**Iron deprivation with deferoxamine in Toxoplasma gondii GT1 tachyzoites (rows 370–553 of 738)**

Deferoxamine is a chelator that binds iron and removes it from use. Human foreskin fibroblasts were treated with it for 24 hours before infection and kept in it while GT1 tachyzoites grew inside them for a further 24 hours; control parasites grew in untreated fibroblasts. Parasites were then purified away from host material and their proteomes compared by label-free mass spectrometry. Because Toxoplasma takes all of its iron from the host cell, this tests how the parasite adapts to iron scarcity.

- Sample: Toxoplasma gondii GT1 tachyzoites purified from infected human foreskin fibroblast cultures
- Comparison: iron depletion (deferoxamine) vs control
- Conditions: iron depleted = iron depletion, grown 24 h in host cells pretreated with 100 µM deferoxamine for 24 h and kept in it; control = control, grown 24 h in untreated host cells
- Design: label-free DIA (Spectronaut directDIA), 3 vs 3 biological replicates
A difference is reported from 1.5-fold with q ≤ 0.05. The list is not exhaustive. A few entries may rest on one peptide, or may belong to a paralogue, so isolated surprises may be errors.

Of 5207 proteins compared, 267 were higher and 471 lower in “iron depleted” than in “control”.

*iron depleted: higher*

| gene | name | fold change |
| --- | --- | --- |
| TGGT1_312560 | hypothetical protein | 1.7× |
| TGGT1_293470 | hypothetical protein | 1.7× |
| TGGT1_272460 | hypothetical protein | 1.7× |
| TGGT1_285750 | 6,7-dihydropteridine reductase | 1.7× |
| TGGT1_272230 | putative heat shock protein hslv | 1.7× |
| TGGT1_228170 | inner membrane complex protein IMC2A | 1.7× |
| TGGT1_252510 | hypothetical protein | 1.7× |
| TGGT1_224890 | hypothetical protein | 1.7× |
| TGGT1_278370 | Toxoplasma gondii family A protein | 1.6× |
| TGGT1_245550 | hypothetical protein | 1.6× |
| TGGT1_253570 | hypothetical protein | 1.6× |
| TGGT1_243910 | Cof family hydrolase subfamily protein | 1.6× |
| TGGT1_240060 | hypothetical protein | 1.6× |
| TGGT1_360830 | nucleoside-triphosphatase | 1.6× |
| TGGT1_316700 | uridine kinase | 1.6× |
| TGGT1_212130 | phospholipase, patatin family protein | 1.6× |
| TGGT1_269690 | hypothetical protein | 1.6× |
| TGGT1_253810 | hypothetical protein | 1.6× |
| TGGT1_214575 | hypothetical protein | 1.6× |
| TGGT1_203240 | hypothetical protein | 1.6× |
| TGGT1_290920 | oxidoreductase, 2OG-Fe(II) oxygenase family protein | 1.6× |
| TGGT1_315230 | hypothetical protein | 1.6× |
| TGGT1_201130 | rhoptry kinase family protein ROP33 | 1.6× |
| TGGT1_268650 | putative chaperone clpB protein | 1.6× |
| TGGT1_230705 | hypothetical protein | 1.6× |
| TGGT1_282130 | hypothetical protein | 1.6× |
| TGGT1_220520 | hypothetical protein | 1.6× |
| TGGT1_246600 | ABC1 family protein | 1.6× |
| TGGT1_269920 | phosphatidylserine decarboxylase | 1.6× |
| TGGT1_267500 | hypothetical protein | 1.6× |
| TGGT1_255980 | hypothetical protein | 1.6× |
| TGGT1_254800 | hypothetical protein | 1.6× |
| TGGT1_285500 | hypothetical protein | 1.6× |
| TGGT1_411590 | nucleoside-triphosphatase | 1.6× |
| TGGT1_311230 | hypothetical protein | 1.6× |
| TGGT1_288400 | LETM1 family protein | 1.6× |
| TGGT1_262400 | lipase | 1.6× |
| TGGT1_289320 | putative casein kinase I | 1.6× |
| TGGT1_205290 | serine/threonine specific protein phosphatase | 1.6× |
| TGGT1_315320 | SAG-related sequence SRS52A | 1.6× |
| TGGT1_288800 | endonuclease/exonuclease/phosphatase family protein | 1.6× |
| TGGT1_232280 | hypothetical protein | 1.6× |
| TGGT1_408820 |  | 1.6× |
| TGGT1_239300 | hypothetical protein | 1.6× |
| TGGT1_239620 | 5'-nucleotidase, C-terminal domain-containing protein | 1.6× |
| TGGT1_297470 | putative myosin light chain 2 | 1.6× |
| TGGT1_253940 | CAM Kinase family, incomplete catalytic triad | 1.6× |
| TGGT1_315210 | putative rhoptry protein | 1.6× |
| TGGT1_408800 |  | 1.6× |
| TGGT1_292020 | GCC2 and GCC3 domain-containing protein | 1.6× |
| TGGT1_301150 | SAG-related sequence SRS19B | 1.6× |
| TGGT1_253640 | hypothetical protein | 1.6× |
| TGGT1_260390 | hypothetical protein | 1.6× |
| TGGT1_257040 | TB2/DP1, HVA22 family protein | 1.6× |
| TGGT1_226580 | hypothetical protein | 1.6× |
| TGGT1_299780 | hypothetical protein | 1.6× |
| TGGT1_288550 | hypothetical protein | 1.6× |
| TGGT1_277270 |  | 1.6× |
| TGGT1_261030 | pyridine nucleotide-disulfide oxidoreductase domain-containing protein | 1.6× |
| TGGT1_269760 | 'chromo' (CHRromatin Organization MOdifier) domain-containing protein | 1.6× |
| TGGT1_225150 | hypothetical protein | 1.6× |
| TGGT1_209800 | formate/nitrite transporter protein | 1.5× |
| TGGT1_263560 | hypothetical protein | 1.5× |
| TGGT1_253470 | alveolin domain containing intermediate filament IMC13 | 1.5× |
| TGGT1_248320 | carrier superfamily protein | 1.5× |
| TGGT1_266090 | hypothetical protein | 1.5× |
| TGGT1_305260 | hypothetical protein | 1.5× |
| TGGT1_314000 | putative peptide methionine sulfoxide reductase msrB | 1.5× |
| TGGT1_312420 | hypothetical protein | 1.5× |
| TGGT1_242240 | rhoptry kinase family protein ROP19A | 1.5× |
| TGGT1_306895 | hypothetical protein | 1.5× |
| TGGT1_260140 | phosphomannose isomerase type I protein | 1.5× |
| TGGT1_293000 | 3'5'-cyclic nucleotide phosphodiesterase domain-containing protein | 1.5× |
| TGGT1_243580 | putative Hit family protein involved in cell-cycle regulation | 1.5× |
| TGGT1_263210 | ubiquitin interaction motif domain-containing protein | 1.5× |
| TGGT1_202780 | rhoptry kinase family protein ROP25 | 1.5× |
| TGGT1_232360 | exonuclease | 1.5× |
| TGGT1_308090 | rhoptry protein ROP5 | 1.5× |
| TGGT1_245730 | phosphatidylinositol-4-phosphate 5-Kinase | 1.5× |
| TGGT1_206590 | calcium-dependent protein kinase CDPK2A | 1.5× |
| TGGT1_258100 | TPR repeat region protein | 1.5× |
| TGGT1_230070 | BolA family protein | 1.5× |
| TGGT1_313860 | regulator of chromosome condensation (RCC1) repeat-containing protein | 1.5× |
| TGGT1_243610 | C-5 cytosine-specific DNA methylase superfamily protein | 1.5× |
| TGGT1_286600 | hypothetical protein | 1.5× |
| TGGT1_253370 | hypothetical protein | 1.5× |
| TGGT1_279400 | putative glutaredoxin | 1.5× |
| TGGT1_236070 | pyrroline-5-carboxylate reductase | 1.5× |
| TGGT1_239310 | ribulose 5-phosphate isomerase | 1.5× |
| TGGT1_318600 | DNA /pantothenate metabolism flavoprotein | 1.5× |
| TGGT1_215380 | hypothetical protein | 1.5× |
| TGGT1_237015 | hypothetical protein | 1.5× |

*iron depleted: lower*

| gene name | protein name | fold change |
| --- | --- | --- |
| TGGT1_229780 | GHMP kinase, N-terminal domain-containing protein | 2.6× |
| TGGT1_306190 | hypothetical protein | 2.6× |
| TGGT1_254260 | COX19 cytochrome c oxidase assembly family protein | 2.6× |
| TGGT1_294380 | PP-loop domain-containing protein | 2.6× |
| TGGT1_244440 | nucleoside transporter protein | 2.6× |
| TGGT1_262490 | putative alpha/beta hydrolase | 2.6× |
| TGGT1_269630 | hypothetical protein | 2.6× |
| TGGT1_254200 | anticodon binding domain-containing protein | 2.6× |
| TGGT1_221970 | hypothetical protein | 2.5× |
| TGGT1_294880 | 8-oxoguanine DNA glycosylase, N-terminal domain-containing protein | 2.5× |
| TGGT1_214970 | putative DNA replication licensing factor | 2.5× |
| TGGT1_272770 | hypothetical protein | 2.5× |
| TGGT1_294940 | hypothetical protein | 2.5× |
| TGGT1_242625 | ATPase family associated with various cellular activities (AAA) subfamily protein | 2.5× |
| TGGT1_252465 | radical SAM domain-containing protein | 2.5× |
| TGGT1_245570 | origin recognition complex subunit 2 protein | 2.5× |
| TGGT1_219860 | putative replication licensing factor | 2.5× |
| TGGT1_225350 | hypothetical protein | 2.5× |
| TGGT1_258160 | carbohydrate kinase | 2.5× |
| TGGT1_248200 | putative ribosomal RNA (adenine(1779)-N(6)/adenine(1780)-N(6))- dimethyltransferase | 2.5× |
| TGGT1_308030 | hypothetical protein | 2.5× |
| TGGT1_232640 | RNA 2'-phosphotransferase, Tpt1/KptA family protein | 2.4× |
| TGGT1_203840 | DEAD/DEAH box helicase domain-containing protein | 2.4× |
| TGGT1_223130 | hypothetical protein | 2.4× |
| TGGT1_265770 | hypothetical protein | 2.4× |
| TGGT1_259850 | hypothetical protein | 2.4× |
| TGGT1_246120 | tetratricopeptide repeat-containing protein | 2.4× |
| TGGT1_228080 | dihydrouridine synthase (dus) protein | 2.4× |
| TGGT1_260790 | RAP domain-containing protein | 2.3× |
| TGGT1_290640 | putative DNA mismatch repair protein MSH6-1 | 2.3× |
| TGGT1_207590 | protein phosphatase 2C domain-containing protein | 2.3× |
| TGGT1_245520 | hypothetical protein | 2.3× |
| TGGT1_260210 | DnaJ domain-containing protein | 2.3× |
| TGGT1_254530 | hypothetical protein | 2.3× |
| TGGT1_248490 | hypothetical protein | 2.3× |
| TGGT1_216130 | putative ubiquitin conjugating enzyme E2 | 2.3× |
| TGGT1_208540 | DEAD/DEAH box helicase domain-containing protein | 2.3× |
| TGGT1_250900 | hypothetical protein | 2.3× |
| TGGT1_319860 | DNA polymerase family B protein | 2.3× |
| TGGT1_263360 | WD domain, G-beta repeat-containing protein | 2.3× |
| TGGT1_277860 | hypothetical protein | 2.3× |
| TGGT1_312820 | hypothetical protein | 2.3× |
| TGGT1_232450 | SWI2/SNF2-containing protein RAD54 | 2.3× |
| TGGT1_284620 | hypothetical protein | 2.3× |
| TGGT1_313495 | hypothetical protein | 2.3× |
| TGGT1_293660 | hypothetical protein | 2.3× |
| TGGT1_253020 | hypothetical protein | 2.3× |
| TGGT1_218580 | RNA methyltransferase, TrmH family protein | 2.2× |
| TGGT1_229460 | SWI2/SNF2-containing protein | 2.2× |
| TGGT1_224950 | calcium-dependent protein kinase CDPK5 | 2.2× |
| TGGT1_297170 | putative 50S ribosomal protein L17 | 2.2× |
| TGGT1_237220 | putative DNA replication licensing factor Mcm7 | 2.2× |
| TGGT1_240690 | S-adenosyl methionine synthetase | 2.2× |
| TGGT1_202490 | AP2 domain transcription factor AP2VIIa-7 | 2.2× |
| TGGT1_238950 | putative fatty acyl-CoA desaturase | 2.2× |
| TGGT1_264770 | hypothetical protein | 2.2× |
| TGGT1_230940 | hypothetical protein | 2.2× |
| TGGT1_320110 | proliferating cell nuclear antigen PCNA2 | 2.2× |
| TGGT1_266260 | hypothetical protein | 2.2× |
| TGGT1_203358 | hypothetical protein | 2.2× |
| TGGT1_255250 | putative tRNA (cytosine(34)-C(5))-methyltransferase | 2.2× |
| TGGT1_277740 | zinc finger, C3HC4 type (RING finger) domain-containing protein | 2.2× |
| TGGT1_263440 | hypothetical protein | 2.2× |
| TGGT1_243530 | pentatricopeptide repeat domain-containing protein | 2.1× |
| TGGT1_264752 | HEAT repeat-containing protein | 2.1× |
| TGGT1_221570 | putative pre-rRNA-processing protein | 2.1× |
| TGGT1_310220 | hypothetical protein | 2.1× |
| TGGT1_221500 | dual specificity phosphatase, catalytic domain-containing protein | 2.1× |
| TGGT1_287170 | hypothetical protein | 2.1× |
| TGGT1_252870 | hypothetical protein | 2.1× |
| TGGT1_260380 | hypothetical protein | 2.1× |
| TGGT1_255930 | hypothetical protein | 2.1× |
| TGGT1_236650 | DEAD (Asp-Glu-Ala-Asp) box polypeptide 17 | 2.1× |
| TGGT1_207040 | hypothetical protein | 2.1× |
| TGGT1_221580 | ribosomal RNA large subunit methyltransferase J protein | 2.1× |
| TGGT1_318570 | SFT2 family protein | 2.1× |
| TGGT1_311060 | metal-dependent phosphohydrolase HD domain-containing protein | 2.1× |
| TGGT1_202360 | putative methylase | 2.1× |
| TGGT1_243920 | putative DNA replication licensing factor MCM5 | 2.1× |
| TGGT1_250730 | putative 60S ribosomal protein L7-B | 2.1× |
| TGGT1_224570 | hypothetical protein | 2.1× |
| TGGT1_234510 | ankyrin repeat-containing protein | 2.1× |
| TGGT1_237290 | hypothetical protein | 2.1× |
| TGGT1_320080 | hypothetical protein | 2.1× |
| TGGT1_255320 | mRNA turnover 4 (MRT4) family protein | 2.1× |
| TGGT1_241160 | hemolysin-III related subfamily protein | 2× |
| TGGT1_245720 | SWI2/SNF2-containing protein | 2× |
| TGGT1_297340 | hypothetical protein | 2× |
| TGGT1_223610 | hypothetical protein | 2× |
| TGGT1_265280 | hypothetical protein | 2× |
| TGGT1_218570 | Nin one binding (NOB1) Zn-ribbon family protein | 2× |
| TGGT1_233838 | PET112 family, C terminal region domain-containing protein | 2× |